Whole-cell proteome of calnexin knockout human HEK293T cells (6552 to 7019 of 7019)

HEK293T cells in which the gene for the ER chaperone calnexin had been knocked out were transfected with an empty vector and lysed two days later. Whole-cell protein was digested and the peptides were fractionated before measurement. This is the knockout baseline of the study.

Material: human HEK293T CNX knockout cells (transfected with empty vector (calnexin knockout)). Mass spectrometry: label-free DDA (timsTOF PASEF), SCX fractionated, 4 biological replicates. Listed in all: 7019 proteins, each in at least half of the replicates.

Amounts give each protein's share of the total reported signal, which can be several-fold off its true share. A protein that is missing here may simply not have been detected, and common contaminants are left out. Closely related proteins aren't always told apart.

rank	gene name	share (ppm)	seen in
6552	DPF1	5.8	2/4
6553	ZNF106	5.8	4/4
6554	CALCOCO1	5.7	4/4
6555	MECP2	5.7	4/4
6556	BBS7	5.7	3/4
6557	BLOC1S5	5.7	3/4
6558	GAREM1	5.7	4/4
6559	GRK3	5.7	3/4
6560	PTOV1	5.7	4/4
6561	PALM3	5.7	4/4
6562	EEF2KMT	5.7	2/4
6563	PRKCZ	5.7	3/4
6564	ARHGAP39	5.7	4/4
6565	FSTL1	5.7	4/4
6566	CNOT6	5.7	3/4
6567	UBE3D	5.7	3/4
6568	PLD2	5.6	2/4
6569	SORBS1	5.6	4/4
6570	ARL10	5.6	4/4
6571	AFAP1	5.6	3/4
6572	ADCY9	5.6	4/4
6573	NDST1	5.6	2/4
6574	SIPA1L3	5.6	3/4
6575	ZKSCAN4	5.6	4/4
6576	NR2C2	5.6	4/4
6577	FANCG	5.6	3/4
6578	ZCCHC4	5.6	3/4
6579	ATXN1L	5.6	4/4
6580	TMUB2	5.6	2/4
6581	CCHCR1	5.6	4/4
6582	TTF1	5.6	4/4
6583	FHOD3	5.6	3/4
6584	PRIMPOL	5.6	3/4
6585	ENDOG	5.6	2/4
6586	C7orf25	5.6	4/4
6587	WDFY2	5.6	4/4
6588	CIB1	5.5	3/4
6589	L3MBTL2	5.5	2/4
6590	CDK17	5.5	4/4
6591	RNF4	5.5	4/4
6592	HCFC2	5.5	3/4
6593	CREBZF	5.5	3/4
6594	NR2F1	5.5	2/4
6595	FUT8	5.5	4/4
6596	SLC38A10	5.5	2/4
6597	CRY1	5.5	3/4
6598	DDX11L8/DDX12P	5.5	4/4
6599	USF2	5.5	3/4
6600	NFATC1	5.4	3/4
6601	CENPU	5.4	3/4
6602	TRO	5.4	3/4
6603	RTTN	5.4	4/4
6604	DECR2	5.4	2/4
6605	NUDT14	5.4	2/4
6606	PPM1D	5.4	4/4
6607	BICD1	5.4	4/4
6608	SLC38A9	5.4	2/4
6609	TMEM128	5.4	3/4
6610	ATF6B	5.4	2/4
6611	TCTN3	5.4	3/4
6612	JUND	5.4	3/4
6613	DUS4L	5.3	4/4
6614	ATP7B	5.3	3/4
6615	PPT2	5.3	2/4
6616	TRIM59	5.3	2/4
6617	RADIL	5.3	4/4
6618	CACNA2D1	5.3	4/4
6619	DCAF4	5.3	4/4
6620	FBXL19	5.3	4/4
6621	LZTS2	5.3	4/4
6622	FANCA	5.3	4/4
6623	NPTX1	5.2	2/4
6624	CEP128	5.2	3/4
6625	SLX4	5.2	3/4
6626	LETMD1	5.2	4/4
6627	INPP5A	5.2	3/4
6628	SNX29	5.2	3/4
6629	DENND1B	5.2	3/4
6630	FBXL6	5.2	4/4
6631	TPCN1	5.2	3/4
6632	TRIM56	5.2	3/4
6633	HECA	5.2	2/4
6634	TMEM102	5.2	3/4
6635	ZNF664	5.2	3/4
6636	TAP1	5.2	3/4
6637	SEC14L1	5.2	4/4
6638	TSSC4	5.2	2/4
6639	CSNK1G1	5.2	3/4
6640	SEPSECS	5.2	3/4
6641	RUBCN	5.1	2/4
6642	SYN2	5.1	4/4
6643	RAB9B	5.1	2/4
6644	MAP3K3	5.1	4/4
6645	MARCHF7	5.1	4/4
6646	SYK	5.1	3/4
6647	DEPDC1B	5.1	4/4
6648	TMEM98	5.1	3/4
6649	ADCY6	5.1	4/4
6650	WASF3	5.1	2/4
6651	CIBAR1	5.1	3/4
6652	LPCAT3	5.1	3/4
6653	ZBTB2	5.1	4/4
6654	PRDM15	5.1	4/4
6655	TMEM223	5.1	2/4
6656	PARP4	5	4/4
6657	DHRS3	5	4/4
6658	LGALS3BP	5	3/4
6659	PRKCQ	5	4/4
6660	RAB4B	5	3/4
6661	RAP1GAP	5	4/4
6662	KLHL13	5	3/4
6663	KATNBL1	5	3/4
6664	PER1	5	4/4
6665	ZDHHC13	5	3/4
6666	FHIP2B	5	2/4
6667	PCSK6	4.9	3/4
6668	TECPR1	4.9	2/4
6669	MTURN	4.9	2/4
6670	SNRK	4.9	4/4
6671	CCDC92	4.9	3/4
6672	PSTPIP2	4.9	2/4
6673	MINDY2	4.9	4/4
6674	WDR53	4.9	4/4
6675	RASSF1	4.9	3/4
6676	RAB32	4.9	3/4
6677	NACC2	4.8	3/4
6678	TNIP2	4.8	4/4
6679	KSR1	4.8	4/4
6680	CEP68	4.8	4/4
6681	EFR3B	4.8	2/4
6682	MFSD8	4.8	3/4
6683	DOK1	4.8	2/4
6684	MKRN1	4.8	4/4
6685	ZNF618	4.8	2/4
6686	OGFOD3	4.8	3/4
6687	HYCC2	4.7	2/4
6688	GRIP1	4.7	4/4
6689	GPC6	4.7	4/4
6690	SHKBP1	4.7	2/4
6691	PACS2	4.7	2/4
6692	CCM2	4.7	4/4
6693	BCL2	4.7	2/4
6694	ADAT1	4.7	4/4
6695	ZNF324	4.7	3/4
6696	SYNGR2	4.7	2/4
6697	KANK2	4.6	4/4
6698	TPRN	4.6	3/4
6699	GNPTAB	4.6	3/4
6700	PPM1L	4.6	2/4
6701	NOS1AP	4.6	2/4
6702	ASAP2	4.6	4/4
6703	NDUFB1	4.6	2/4
6704	TUSC1	4.6	2/4
6705	TUB	4.6	4/4
6706	GPC4	4.6	3/4
6707	TLNRD1	4.5	4/4
6708	ZBTB18	4.5	4/4
6709	UNKL	4.5	2/4
6710	RILPL2	4.5	4/4
6711	NIN	4.5	4/4
6712	ADGRL3	4.5	3/4
6713	SLC35B1	4.5	2/4
6714	CRELD1	4.5	2/4
6715	CEP57	4.5	4/4
6716	KLF5	4.4	2/4
6717	MYPOP	4.4	4/4
6718	LRIG2	4.4	4/4
6719	ARHGAP11A	4.4	3/4
6720	PGM2L1	4.4	2/4
6721	NEK2	4.4	2/4
6722	C5orf34	4.4	3/4
6723	COL18A1	4.4	2/4
6724	CDC25A	4.4	3/4
6725	RFLNB	4.4	2/4
6726	CNOT6L	4.3	3/4
6727	LTBP1	4.3	3/4
6728	E4F1	4.3	3/4
6729	ATF6	4.3	3/4
6730	CDCA7L	4.3	2/4
6731	AHR	4.3	3/4
6732	ERCC6	4.2	2/4
6733	TPST1	4.2	4/4
6734	B3GNTL1	4.2	2/4
6735	RRP36	4.2	2/4
6736	TRIM5	4.2	4/4
6737	LPIN3	4.2	3/4
6738	TMEM222	4.2	2/4
6739	SLF2	4.2	4/4
6740	SLC30A6	4.2	2/4
6741	KIF17	4.2	4/4
6742	SHROOM3	4.1	2/4
6743	ENO3	4.1	2/4
6744	PIGL	4.1	3/4
6745	SLC15A4	4.1	3/4
6746	FRRS1	4.1	3/4
6747	ZNF8	4.1	3/4
6748	TBC1D20	4.1	2/4
6749	CWC25	4.1	2/4
6750	OGDHL	4.1	3/4
6751	ZNF609	4.1	4/4
6752	SOWAHC	4.1	4/4
6753	NRM	4	3/4
6754	CADM4	4	2/4
6755	NMRK1	4	2/4
6756	PRR14	4	3/4
6757	YIPF4	4	2/4
6758	ATG14	4	2/4
6759	NECTIN3	4	2/4
6760	PTPRU	4	3/4
6761	STRIP2	4	3/4
6762	ABCB6	4	2/4
6763	SARAF	4	3/4
6764	DCAF15	4	2/4
6765	HERPUD2	3.9	3/4
6766	MECOM	3.9	2/4
6767	B4GALT7	3.9	2/4
6768	ZNF770	3.8	4/4
6769	DOLK	3.8	3/4
6770	MSL3	3.8	2/4
6771	CIAO2A	3.8	2/4
6772	KCNAB2	3.8	2/4
6773	FOXM1	3.8	2/4
6774	BIN3	3.8	2/4
6775	CDKN3	3.8	2/4
6776	ARFRP1	3.8	3/4
6777	ZNF668	3.8	2/4
6778	NRCAM	3.7	3/4
6779	TXNRD3	3.7	2/4
6780	SPICE1	3.7	2/4
6781	ATP9A	3.7	2/4
6782	PBX3	3.7	2/4
6783	AIF1L	3.7	2/4
6784	CASP10	3.7	4/4
6785	RPGRIP1L	3.7	2/4
6786	EPG5	3.7	4/4
6787	PHF12	3.6	2/4
6788	CPNE8	3.6	2/4
6789	ABCC10	3.6	4/4
6790	OPTN	3.6	2/4
6791	ZCCHC2	3.6	2/4
6792	AP5M1	3.6	2/4
6793	GRID1	3.6	4/4
6794	NIPA1	3.6	4/4
6795	TRMT44	3.6	3/4
6796	CEP192	3.5	4/4
6797	CNST	3.5	4/4
6798	PTPRS	3.5	2/4
6799	LPIN2	3.5	3/4
6800	ANAPC15	3.5	2/4
6801	EPC1	3.4	4/4
6802	RUFY2	3.4	3/4
6803	CEP20	3.4	3/4
6804	SLC25A40	3.4	2/4
6805	PRAME	3.4	4/4
6806	E2F8	3.4	4/4
6807	GABPB1	3.4	2/4
6808	PLPP1	3.4	3/4
6809	KDM5A	3.3	4/4
6810	RIC1	3.3	3/4
6811	LRR1	3.3	2/4
6812	POLM	3.3	2/4
6813	ARHGEF40	3.3	3/4
6814	TRIM36	3.3	2/4
6815	ZNF384	3.3	2/4
6816	CMTR2	3.3	2/4
6817	CHKB	3.3	2/4
6818	BCAM	3.3	3/4
6819	DIRAS1	3.2	2/4
6820	SNRNP48	3.2	2/4
6821	AMOTL2	3.2	2/4
6822	ARID4A	3.2	4/4
6823	USP42	3.2	3/4
6824	TPST2	3.2	4/4
6825	DCLK2	3.1	2/4
6826	LMTK2	3.1	3/4
6827	UNC5B	3.1	2/4
6828	EOLA2/EOLA1	3.1	2/4
6829	OSER1	3.1	4/4
6830	MTMR10	3.1	2/4
6831	FBRSL1	3.1	2/4
6832	PHYH	3.1	3/4
6833	ZCCHC14	3	2/4
6834	HMBOX1	3	2/4
6835	MMAA	3	2/4
6836	MUL1	3	2/4
6837	CEP72	3	4/4
6838	GK2	3	2/4
6839	CYP2S1	3	2/4
6840	CCDC82	3	2/4
6841	PLAGL2	3	2/4
6842	SH3GL2	2.9	2/4
6843	DEAF1	2.9	3/4
6844	TYW5	2.9	2/4
6845	ZNF185	2.9	4/4
6846	CUL9	2.9	2/4
6847	PWWP3A	2.9	2/4
6848	CMIP	2.9	2/4
6849	ZNF317	2.9	3/4
6850	EIF2AK3	2.9	3/4
6851	TSPAN15	2.9	3/4
6852	RSAD1	2.9	2/4
6853	ELK1	2.9	2/4
6854	ISCA1	2.9	2/4
6855	EIF5A2	2.9	2/4
6856	SNX24	2.8	2/4
6857	ZNF280D	2.8	3/4
6858	TSPYL4	2.8	3/4
6859	LARP6	2.8	2/4
6860	PPP1R12B	2.8	3/4
6861	STIL	2.8	2/4
6862	MET	2.8	3/4
6863	ALX4	2.8	2/4
6864	PHC3	2.8	3/4
6865	FBXW8	2.8	2/4
6866	CPEB2	2.8	2/4
6867	KCTD1	2.7	2/4
6868	ASXL2	2.7	2/4
6869	LIPE	2.7	3/4
6870	NSUN3	2.7	3/4
6871	EHD2	2.7	3/4
6872	ING1	2.7	2/4
6873	BRMS1	2.7	2/4
6874	NCS1	2.7	2/4
6875	RIN3	2.7	3/4
6876	ERCC5	2.7	2/4
6877	SETD6	2.7	2/4
6878	FBXL4	2.6	3/4
6879	C2CD3	2.6	4/4
6880	CDH1	2.6	2/4
6881	AP4M1	2.6	2/4
6882	SLC12A6	2.6	2/4
6883	CIC	2.6	2/4
6884	TMBIM6	2.6	2/4
6885	SCML1	2.6	2/4
6886	FURIN	2.6	3/4
6887	SLC16A10	2.6	2/4
6888	FERRY3	2.6	2/4
6889	STK35	2.5	2/4
6890	TYRO3	2.5	3/4
6891	ARSB	2.5	2/4
6892	KLHL36	2.5	2/4
6893	SNX16	2.5	2/4
6894	TSPAN33	2.5	2/4
6895	ZNF784	2.5	2/4
6896	CNTRL	2.5	3/4
6897	CELF2	2.5	2/4
6898	FBXO45	2.5	2/4
6899	ESCO2	2.4	2/4
6900	DPYSL3	2.4	2/4
6901	DENND5B	2.4	2/4
6902	PLEKHM1	2.4	2/4
6903	MEF2A	2.4	2/4
6904	MORC4	2.4	2/4
6905	TERF1	2.4	2/4
6906	RNF146	2.4	2/4
6907	PPP1R13L	2.4	2/4
6908	FAM110B	2.3	2/4
6909	HMX1	2.3	2/4
6910	ABHD5	2.3	2/4
6911	SLC39A11	2.3	2/4
6912	CYSTM1	2.3	2/4
6913	NKX6-1	2.3	2/4
6914	DOCK5	2.3	2/4
6915	SLC12A4	2.3	2/4
6916	RBBP8	2.3	2/4
6917	GIGYF1	2.3	2/4
6918	CGN	2.3	2/4
6919	SNTB1	2.3	2/4
6920	ZNF581	2.3	2/4
6921	ADAM15	2.2	2/4
6922	SORL1	2.2	2/4
6923	LGALS3	2.2	2/4
6924	CCDC66	2.2	2/4
6925	C1GALT1	2.2	2/4
6926	CCDC14	2.2	2/4
6927	ABCD1	2.1	2/4
6928	TAGLN	2.1	2/4
6929	HOXC11	2.1	3/4
6930	AHDC1	2.1	2/4
6931	MOXD1	2.1	2/4
6932	FLRT3	2.1	3/4
6933	POLK	2.1	2/4
6934	CENPS	2.1	2/4
6935	KLF12	2.1	2/4
6936	MIB2	2	2/4
6937	LIAS	2	2/4
6938	GNG5	2	2/4
6939	LIPT1	2	2/4
6940	TFPT	2	2/4
6941	PPP1R9A	2	2/4
6942	ZNF280B	2	2/4
6943	TRIM71	1.9	2/4
6944	SREBF1	1.9	2/4
6945	CHST12	1.9	2/4
6946	SEMA4C	1.9	2/4
6947	SP9	1.9	2/4
6948	JARID2	1.9	4/4
6949	PNMA6A	1.9	2/4
6950	RETREG1	1.9	2/4
6951	ZNF639	1.9	2/4
6952	PXYLP1	1.9	2/4
6953	SH3PXD2A	1.9	2/4
6954	ELAC1	1.8	2/4
6955	ACVR2B	1.8	2/4
6956	ZNF672	1.8	2/4
6957	ZNF184	1.8	2/4
6958	MERTK	1.8	2/4
6959	COBL	1.7	2/4
6960	ZBTB48	1.7	2/4
6961	HDAC4	1.7	2/4
6962	ZNF205	1.7	2/4
6963	SNX14	1.7	2/4
6964	DCUN1D4	1.7	2/4
6965	SH3BP5L	1.7	2/4
6966	FAM171A1	1.7	2/4
6967	ZNF551	1.7	2/4
6968	CHFR	1.6	2/4
6969	HES1	1.6	2/4
6970	ARHGAP32	1.6	2/4
6971	TK2	1.6	2/4
6972	ASPHD2	1.6	2/4
6973	KRIT1	1.6	2/4
6974	IFT88	1.6	2/4
6975	NEMP1	1.5	2/4
6976	TSPYL2	1.5	2/4
6977	KAZN	1.5	2/4
6978	CADPS2	1.5	2/4
6979	ANKS3	1.5	2/4
6980	GREB1	1.5	2/4
6981	RIMKLB	1.5	2/4
6982	CRACD	1.5	2/4
6983	ATN1	1.5	2/4
6984	LEF1	1.4	2/4
6985	ACSS3	1.4	2/4
6986	TIGD1	1.4	2/4
6987	ZNF35	1.4	2/4
6988	DENND5A	1.4	2/4
6989	FREM2	1.4	2/4
6990	DHRS1	1.4	2/4
6991	PLXNA3	1.4	2/4
6992	PTPRK	1.4	2/4
6993	RBL2	1.3	2/4
6994	CSPG4	1.3	2/4
6995	ITGB5	1.3	2/4
6996	SFN	1.3	2/4
6997	LCOR	1.3	2/4
6998	MNT	1.3	2/4
6999	TTC39A	1.3	2/4
7000	CYP2U1	1.3	2/4
7001	DEPDC5	1.3	2/4
7002	MT-ND4	1.3	2/4
7003	SEMA3C	1.3	2/4
7004	RTN2	1.2	2/4
7005	ZC3H3	1.2	2/4
7006	SNCG	1.2	2/4
7007	ZNF367	1.1	2/4
7008	PTPN3	1.1	2/4
7009	TPGS2	1.1	2/4
7010	ZNF678	1.1	2/4
7011	FAM8A1	1	2/4
7012	WWC2	0.98	2/4
7013	CCPG1	0.97	2/4
7014	ZNF227	0.97	2/4
7015	SGCB	0.96	2/4
7016	ZNF566	0.91	2/4
7017	ZFPM1	0.86	2/4
7018	SENP5	0.83	2/4
7019	ZNF114	0.75	2/4